CreA-GFP pull-down versus untagged control in xylose-grown Aspergillus nidulans mycelium

CreA is the C2H2 zinc-finger transcription factor that mediates carbon catabolite repression in Aspergillus, shutting down genes for plant cell wall-degrading enzymes when glucose is available. Mycelia of a strain expressing GFP-tagged CreA, and of an untagged wild-type strain as the background control, were grown on xylose, a non-repressing carbon source. No glucose was added. GFP-binding beads were used to capture CreA-GFP and any associated proteins from the lysates.

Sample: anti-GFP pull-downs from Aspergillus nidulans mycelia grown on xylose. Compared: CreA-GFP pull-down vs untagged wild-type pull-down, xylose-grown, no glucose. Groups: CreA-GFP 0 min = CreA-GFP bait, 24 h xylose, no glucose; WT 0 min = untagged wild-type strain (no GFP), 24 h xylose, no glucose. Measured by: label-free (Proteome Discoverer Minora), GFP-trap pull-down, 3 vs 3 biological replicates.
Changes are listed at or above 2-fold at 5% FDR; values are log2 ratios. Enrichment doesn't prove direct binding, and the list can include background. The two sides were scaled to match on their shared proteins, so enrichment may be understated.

Of 660 proteins tested, 1 was enriched.

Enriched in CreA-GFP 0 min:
AN6195-GFP (CreA-GFP Transcriptional regulator that mediates carbon catabolite repression): +7.3.

Only the CreA-GFP bait is clearly enriched over the untagged control, and no co-purifying partners pass the threshold. This fits reports that CreA is exported from the nucleus and degraded under derepressing conditions, which would leave little stable complex to capture.